**SOAT1 – O-acyltransferase, Bos taurus [Q3T0N9]**

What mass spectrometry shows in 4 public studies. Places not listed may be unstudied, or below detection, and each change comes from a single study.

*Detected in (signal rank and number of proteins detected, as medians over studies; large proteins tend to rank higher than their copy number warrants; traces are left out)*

* myoblasts; no. 840 of 4800 (1 study)
* blastocyst; no. 1000 of 2200 (2 studies, 770 to 1300)
* cumulus cells; no. 1100 of 2100 (1 study)

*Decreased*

* primary bovine myoblast lines derived from skeletal muscle and expanded in culture; conventional differentiation medium vs undifferentiated myoblasts in myoblast medium: 1.7-fold (n=2)